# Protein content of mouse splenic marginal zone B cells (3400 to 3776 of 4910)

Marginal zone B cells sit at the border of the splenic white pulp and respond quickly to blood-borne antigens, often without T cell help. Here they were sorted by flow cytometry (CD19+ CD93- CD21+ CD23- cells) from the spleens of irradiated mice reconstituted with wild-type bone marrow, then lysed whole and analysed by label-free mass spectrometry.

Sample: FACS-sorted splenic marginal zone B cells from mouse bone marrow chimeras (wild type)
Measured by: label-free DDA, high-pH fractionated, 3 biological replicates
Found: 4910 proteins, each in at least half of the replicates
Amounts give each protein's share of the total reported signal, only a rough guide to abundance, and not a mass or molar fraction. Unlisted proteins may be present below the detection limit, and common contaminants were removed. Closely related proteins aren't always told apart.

rank	gene name	protein id	share (ppm)	found in
3400	Txnl4a	P83877	18	3/3
3401	Ktn1	Q61595	18	3/3
3402	Arid4a	F8VPQ2	18	3/3
3403	Abhd11	Q8K4F5	18	2/3
3404	Uimc1	Q5U5Q9	18	3/3
3405	Ythdf3	Q8BYK6	18	3/3
3406	Usp10	P52479	18	3/3
3407	Tasor	Q69ZR9	18	3/3
3408	Mrpl13	Q9D1P0	18	3/3
3409	Whr1	Q9JHN8	18	3/3
3410	Khnyn	Q80U38	18	3/3
3411	Dhx36	Q8VHK9	18	3/3
3412	Znf346	Q9R0B7	18	3/3
3413	Stn1	Q8K2X3	18	3/3
3414	Mre11	Q61216	18	3/3
3415	Stam2	O88811	18	3/3
3416	Rcn2	Q8BP92	18	3/3
3417	Prpf39	Q8K2Z2	18	3/3
3418	Ndufaf4	Q9D1H6	18	3/3
3419	Kin	Q8K339	18	3/3
3420	Eml3	Q8VC03	18	3/3
3421	Cblb	Q3TTA7	18	3/3
3422	Lrrc25	Q8K1T1	18	3/3
3423	Ccdc43	Q9CR29	18	3/3
3424	Ptpn23	Q6PB44	18	3/3
3425	Q8C5K5	Q8C5K5	18	3/3
3426	Tor1a	Q9ER39	18	3/3
3427	Ptcd3	Q14C51	18	3/3
3428	Elp3	Q9CZX0	18	3/3
3429	Fchsd2	Q3USJ8	18	3/3
3430	Frmd8	Q3UFK8	18	3/3
3431	Ghitm	Q91VC9	18	3/3
3432	Inpp1	P49442	18	3/3
3433	Trpv2	Q9WTR1	18	3/3
3434	Pus7l	Q8CE46	18	3/3
3435	Slk	O54988	18	3/3
3436	Prkaca	P05132	18	3/3
3437	Chd1l	Q9CXF7	18	3/3
3438	Jup	Q02257	18	3/3
3439	Lxn	P70202	18	3/3
3440	Cic	Q924A2	18	3/3
3441	Polr2j	O08740	18	3/3
3442	Naga	Q9QWR8	18	3/3
3443	Atpaf2	Q91YY4	18	3/3
3444	Mrps6	P58064	18	3/3
3445	Sephs2	P97364	18	3/3
3446	Naa25	Q8BWZ3	18	3/3
3447	Polr1a	O35134	18	3/3
3448	Mrpl30	Q9D7N6	18	3/3
3449	Glb1	P23780	18	3/3
3450	Ifit3	Q64345	18	3/3
3451	Trim24	Q64127	18	3/3
3452	Dennd1c	Q8CFK6	18	3/3
3453	Tor1b	Q9ER41	18	3/3
3454	Ncor2	Q9WU42	18	3/3
3455	Man2c1	Q91W89	18	3/3
3456	Hectd1	Q69ZR2	18	3/3
3457	Trappc4	Q9ES56	18	3/3
3458	Ssh1	Q76I79	18	3/3
3459	Q8R3Y5	Q8R3Y5	18	3/3
3460	Nubpl	Q9CWD8	18	3/3
3461	Hdac3	O88895	18	3/3
3462	Setx	A2AKX3	18	3/3
3463	Pogz	Q8BZH4	18	3/3
3464	Tank	P70347	18	3/3
3465	Retreg3	Q9CQV4	18	3/3
3466	Pop5	Q9DB28	18	3/3
3467	Tdp1	Q8BJ37	18	3/3
3468	Aacs	Q9D2R0	18	3/3
3469	Dsp	E9Q557	18	3/3
3470	Ercc3	P49135	18	3/3
3471	Selenbp1/Selenbp2	P17563	18	3/3
3472	Arb2a	Q3TNH5	18	3/3
3473	Crtc3	Q91X84	18	3/3
3474	Ttc7a	Q8BGB2	18	3/3
3475	Ubxn4	Q8VCH8	17	3/3
3476	Chkb	O55229	17	3/3
3477	Lemd2	Q6DVA0	17	3/3
3478	Stx5	Q8K1E0	17	3/3
3479	Rab24	P35290	17	3/3
3480	Bloc1s4	Q8VED2	17	3/3
3481	Nudcd3	Q8R1N4	17	3/3
3482	Dhrs7b	Q99J47	17	3/3
3483	Ccdc6	D3YZP9	17	3/3
3484	Mapk9	Q9WTU6	17	3/3
3485	Exoc6	Q8R313	17	3/3
3486	Myo9b	Q9QY06	17	3/3
3487	Coa3	Q9D2R6	17	2/3
3488	Ctdspl2	Q8BG15	17	3/3
3489	Skic2	Q6NZR5	17	3/3
3490	Nagk	Q9QZ08	17	3/3
3491	Tmem165	P52875	17	3/3
3492	Vps26c	O35075	17	3/3
3493	Abcg3	Q99P81	17	3/3
3494	Ddx10	Q80Y44	17	3/3
3495	Jade2	Q6ZQF7	17	3/3
3496	Trim26	Q99PN3	17	3/3
3497	Gcdh	Q60759	17	3/3
3498	Urb2	E9Q7L1	17	3/3
3499	Ubl4a	P21126	17	3/3
3500	Emc3	Q99KI3	17	3/3
3501	Ankrd10	Q99LW0	17	3/3
3502	Ddx49	Q4FZF3	17	3/3
3503	Aim2	Q91VJ1	17	3/3
3504	Ampd2	Q9DBT5	17	3/3
3505	Commd4	Q9CQ02	17	3/3
3506	Far1	Q922J9	17	3/3
3507	Ccnt1	Q9QWV9	17	3/3
3508	Pex14	Q9R0A0	17	3/3
3509	Prpf18	Q8BM39	17	3/3
3510	Arhgap26	Q6ZQ82	17	3/3
3511	Rasal3	Q8C2K5	17	3/3
3512	Nln	Q91YP2	17	3/3
3513	Dhdh	Q9DBB8	17	3/3
3514	Trappc5	Q9CQA1	17	3/3
3515	Traf1	P39428	17	3/3
3516	Fam3c	Q91VU0	17	3/3
3517	Chrac1	Q9JKP8	17	2/3
3518	Mrpl24	Q9CQ06	17	3/3
3519	Surf2	P09926	17	3/3
3520	Usf2	Q64705	17	3/3
3521	Picalm	Q7M6Y3	17	3/3
3522	Sfr1	Q8BP27	17	3/3
3523	Golga5	Q9QYE6	17	3/3
3524	Cox20	Q9D7J4	17	3/3
3525	Comtd1	Q8BIG7	17	3/3
3526	Rabggta	Q9JHK4	17	3/3
3527	Rimoc1	Q8BR90	17	3/3
3528	Mfn2	Q80U63	17	3/3
3529	Rusf1	Q91W34	17	3/3
3530	Wdr11	Q8K1X1	17	3/3
3531	Rock2	P70336	17	3/3
3532	Sec16a	E9QAT4	17	3/3
3533	Irak2	Q8CFA1	17	3/3
3534	Sbno1	Q689Z5	17	3/3
3535	Syne2	Q6ZWQ0	17	3/3
3536	Mov10	P23249	17	3/3
3537	Lpcat3	Q91V01	17	3/3
3538	Atg7	Q9D906	17	3/3
3539	Rabif	Q91X96	17	2/3
3540	Golga3	P55937	17	3/3
3541	Traf2	P39429	17	3/3
3542	Clip1	Q922J3	17	3/3
3543	Znf830	Q8R1N0	17	3/3
3544	Tmem160	Q9D938	17	3/3
3545	Rab19	P35294	17	3/3
3546	Ogg1	O08760	17	3/3
3547	Mrpl14	Q9D1I6	17	3/3
3548	Chmp5	Q9D7S9	17	3/3
3549	Hltf	Q6PCN7	17	3/3
3550	Rhot2	Q8JZN7	17	3/3
3551	Clpx	Q9JHS4	17	3/3
3552	Hgh1	Q8C3I8	17	3/3
3553	Rabgef1	Q9JM13	17	3/3
3554	Mt-Cyb	P00158	17	2/3
3555	Brd7	O88665	17	3/3
3556	Med16	Q6PGF3	17	3/3
3557	Cep57	Q8CEE0	17	3/3
3558	Stard10	Q9JMD3	17	2/3
3559	Atp8a1	P70704	17	3/3
3560	Pin1	Q9QUR7	17	3/3
3561	Morc2a	Q69ZX6	16	3/3
3562	Cwc25	Q9DBF7	16	3/3
3563	Taf5	Q8C092	16	3/3
3564	Nol12	Q8BG17	16	2/3
3565	Kpna6	O35345	16	3/3
3566	Ctu2	Q3U308	16	3/3
3567	Rmdn1	Q9DCV4	16	3/3
3568	E2f4	Q8R0K9	16	3/3
3569	Eya3	P97480	16	3/3
3570	Upf3b	Q3ULL6	16	3/3
3571	Ppp1r12c	Q3UMT1	16	3/3
3572	Eif4enif1	Q9EST3	16	3/3
3573	Fdx2	Q9CPW2	16	3/3
3574	Icam1	P13597	16	3/3
3575	Fbxo7	Q3U7U3	16	3/3
3576	Aamdc	Q8R0P4	16	3/3
3577	Akt2	Q60823	16	3/3
3578	Pacsin1	Q61644	16	3/3
3579	Nop53	Q8BK35	16	3/3
3580	Lgmn	O89017	16	3/3
3581	Cep250	Q60952	16	3/3
3582	Yars2	Q8BYL4	16	3/3
3583	Mrps5	Q99N87	16	3/3
3584	Iqsec1	Q8R0S2	16	3/3
3585	Phykpl	Q8R1K4	16	3/3
3586	Xpo6	Q924Z6	16	3/3
3587	Maip1	Q8BHE8	16	3/3
3588	Nfrkb	Q6PIJ4	16	3/3
3589	Ube4a	E9Q735	16	3/3
3590	Rpap3	Q9D706	16	3/3
3591	Chd3	B1AR17	16	3/3
3592	Wars2	Q9CYK1	16	3/3
3593	Arid3a	Q62431	16	3/3
3594	Irf2bp1	Q8R3Y8	16	3/3
3595	Actr5	Q80US4	16	3/3
3596	Synrg	Q5SV85	16	3/3
3597	Ctc1	Q5SUQ9	16	3/3
3598	Rpusd2	Q149F1	16	3/3
3599	Rtn4ip1	Q924D0	16	3/3
3600	Anapc2	Q8BZQ7	16	3/3
3601	Dennd2d	Q91VV4	16	3/3
3602	Ralgapa1	Q6GYP7	16	3/3
3603	Tnpo2	Q99LG2	16	3/3
3604	Cd2	P08920	16	3/3
3605	Nsd3	Q6P2L6	16	3/3
3606	Slc2a1	P17809	16	3/3
3607	Xpnpep3	B7ZMP1	16	3/3
3608	Hook3	Q8BUK6	16	3/3
3609	Cmss1	Q9CZT6	16	3/3
3610	Mtm1	Q9Z2C5	16	3/3
3611	Ap3m1	Q9JKC8	16	3/3
3612	Snx4	Q91YJ2	16	3/3
3613	Stx6	Q9JKK1	16	2/3
3614	Znf511	Q6P0X2	16	3/3
3615	Borcs5	Q9D920	16	3/3
3616	Dars2	Q8BIP0	16	3/3
3617	rp9	P97762	16	3/3
3618	Gtf2e1	Q9D0D5	16	3/3
3619	Acot7	Q91V12	16	3/3
3620	Smug1	Q6P5C5	16	3/3
3621	Vipas39	Q8BGQ1	16	3/3
3622	Snapin	Q9Z266	16	3/3
3623	Vps51	Q3UVL4	16	3/3
3624	Ap3s2	Q8BSZ2	16	2/3
3625	Yju2	Q9D6J3	16	3/3
3626	Rufy3	Q9D394	16	3/3
3627	Os9	Q8K2C7	16	3/3
3628	Arrb2	Q91YI4	16	3/3
3629	Fra10ac1	Q8BP78	16	3/3
3630	Spi1	P17433	16	3/3
3631	Senp1	P59110	16	3/3
3632	Slc25a19	Q9DAM5	16	3/3
3633	Vps45	P97390	16	3/3
3634	Cnot8	Q9D8X5	16	3/3
3635	Smc4	Q8CG47	16	3/3
3636	Nsmce4a	G3XA30	16	3/3
3637	Setd7	Q8VHL1	16	3/3
3638	Sfxn2	Q925N2	16	3/3
3639	Dnaaf10	Q8BGF3	16	3/3
3640	Srpk3	Q9Z0G2	16	3/3
3641	Brap	Q99MP8	16	3/3
3642	Ubr5	Q80TP3	16	3/3
3643	Vrk2	Q8BN21	16	3/3
3644	Cwf19l2	Q8BG79	16	3/3
3645	Utrn	E9Q6R7	16	3/3
3646	Nhlrc2	Q8BZW8	16	3/3
3647	Fdps	Q920E5	16	3/3
3648	Polr3c	Q9D483	16	3/3
3649	Eef1akmt2	Q9D853	16	3/3
3650	Sptlc1	O35704	16	3/3
3651	Cetn3	O35648	16	3/3
3652	Cnot11	Q9CWN7	16	3/3
3653	Exoc8	Q6PGF7	15	3/3
3654	Znf740	Q6NZQ6	15	3/3
3655	Isca2	Q9DCB8	15	3/3
3656	Yif1b	Q9CX30	15	2/3
3657	Ndufaf7	Q9CWG8	15	3/3
3658	Dtx3l	Q3UIR3	15	3/3
3659	Fam98c	E9PYD1	15	3/3
3660	Ppp1r9b	Q6R891	15	3/3
3661	Rbm7	Q9CQT2	15	3/3
3662	Ranbp10	Q6VN19	15	3/3
3663	Rrm1	P07742	15	3/3
3664	Ndufaf2	Q59J78	15	3/3
3665	Stub1	Q9WUD1	15	3/3
3666	Golph3	Q9CRA5	15	3/3
3667	Rabggtb	P53612	15	3/3
3668	Tm9sf4	Q8BH24	15	3/3
3669	Tsr2	Q8C8T8	15	3/3
3670	Tent4b	Q68ED3	15	3/3
3671	Ttc4	Q8R3H9	15	3/3
3672	Stim2	P83093	15	3/3
3673	Pfdn1	Q9CWM4	15	3/3
3674	Ube4b	Q9ES00	15	3/3
3675	Trappc2l	Q9JME7	15	3/3
3676	Smarcal1	Q8BJL0	15	3/3
3677	Utp25	Q8BTT6	15	3/3
3678	Mtss1	Q8R1S4	15	3/3
3679	Wipi2	Q80W47	15	2/3
3680	Cnot10	Q8BH15	15	3/3
3681	Nedd4l	Q8CFI0	15	3/3
3682	Hspa1l	P16627	15	2/3
3683	Washc3	Q9CR27	15	3/3
3684	Rpap1	Q80TE0	15	3/3
3685	Ehmt1	Q5DW34	15	3/3
3686	Polr1e	Q8K202	15	3/3
3687	Abraxas1	Q8BPZ8	15	3/3
3688	Ormdl2	Q9CQZ0	15	3/3
3689	Commd10	Q8JZY2	15	3/3
3690	Slx9	P58468	15	2/3
3691	Wdr59	Q8C0M0	15	3/3
3692	Rapgef1	Q91ZZ2	15	3/3
3693	Ep300	B2RWS6	15	3/3
3694	Rnf220	Q6PDX6	15	3/3
3695	Rcn1	Q05186	15	3/3
3696	Txlna	Q6PAM1	15	3/3
3697	Fmr1	P35922	15	3/3
3698	Emc10	Q3TAS6	15	2/3
3699	Abhd10	Q6PE15	15	3/3
3700	Tmem201	A2A8U2	15	3/3
3701	Dnttip1	Q99LB0	15	3/3
3702	Saal1	Q9D2C2	15	3/3
3703	Dctn5	Q9QZB9	15	3/3
3704	Tatdn1	Q6P8M1	15	3/3
3705	Creld2	Q9CYA0	15	3/3
3706	Bcl7a	Q9CXE2	15	3/3
3707	Ampd3	O08739	15	3/3
3708	Bdh1	Q80XN0	15	3/3
3709	Sike1	Q9CPR7	15	3/3
3710	Igf2	P09535	15	2/3
3711	Ferry3	Q91YN0	15	3/3
3712	Bckdhb	Q6P3A8	15	2/3
3713	Impa2	Q91UZ5	15	3/3
3714	Mrps16	Q9CPX7	15	3/3
3715	Ripk2	P58801	15	3/3
3716	Spg7	Q3ULF4	15	3/3
3717	Ccnh	Q61458	15	3/3
3718	Med20	Q9R0X0	15	3/3
3719	Ttc33	Q9D6K7	15	3/3
3720	Dhx30	Q99PU8	15	3/3
3721	Eif2b3	B1AUN2	15	3/3
3722	Mtres1	Q9CQF4	15	3/3
3723	Mtr	A6H5Y3	15	3/3
3724	Borcs6	Q9D6W8	15	3/3
3725	Cluh	Q5SW19	15	3/3
3726	Tle4/Tle1	Q62441	15	3/3
3727	Acd	Q5EE38	15	3/3
3728	Ubxn6	Q99PL6	15	3/3
3729	Pdpk1	Q9Z2A0	15	3/3
3730	Ergic3	Q9CQE7	14	3/3
3731	Vps50	Q8CI71	14	3/3
3732	Fhod1	Q6P9Q4	14	3/3
3733	Asap1	Q9QWY8	14	3/3
3734	Ccnl2	Q9JJA7	14	3/3
3735	Slfn5	Q8CBA2	14	3/3
3736	Tada1	Q99LM9	14	3/3
3737	Limd1	Q9QXD8	14	3/3
3738	Exoc5	Q3TPX4	14	3/3
3739	Naa30	Q8CES0	14	3/3
3740	Gk	Q64516	14	3/3
3741	Etnk1	Q9D4V0	14	3/3
3742	Pecam1	Q08481	14	3/3
3743	Riok1	Q922Q2	14	3/3
3744	Usp8	Q80U87	14	3/3
3745	Mon2	Q80TL7	14	3/3
3746	Med1	Q925J9	14	3/3
3747	Brd8	Q8R3B7	14	3/3
3748	Neil1	Q8K4Q6	14	3/3
3749	Mcur1	Q9CXD6	14	3/3
3750	Scyl1	Q9EQC5	14	3/3
3751	Gtf2h3	Q8VD76	14	3/3
3752	Glul	P15105	14	3/3
3753	Mtatp8	P03930	14	3/3
3754	Arfrp1	Q8BXL7	14	3/3
3755	Tfdp1	Q08639	14	3/3
3756	Nsdhl	Q9R1J0	14	3/3
3757	Tox4	Q8BU11	14	3/3
3758	Ankmy2	Q3TPE9	14	3/3
3759	Pi4k2a	Q2TBE6	14	3/3
3760	Phrf1	A6H619	14	3/3
3761	Dis3l	Q8C0S1	14	3/3
3762	Recql5	Q8VID5	14	3/3
3763	Foxo1	Q9R1E0	14	3/3
3764	Slc25a17	O70579	14	3/3
3765	Bckdha	P50136	14	3/3
3766	Wdr81	Q5ND34	14	3/3
3767	Smc2	Q8CG48	14	3/3
3768	Xaf1	Q5NBU8	14	2/3
3769	Lcmt1	A2RTH5	14	3/3
3770	Dhx34	Q9DBV3	14	3/3
3771	Pcnt	P48725	14	3/3
3772	Snrnp27	Q8K194	14	3/3
3773	Tax1bp1	Q3UKC1	14	3/3
3774	Topbp1	Q6ZQF0	14	2/3
3775	Fnta	Q61239	14	3/3
3776	Mrps15	Q9DC71	14	3/3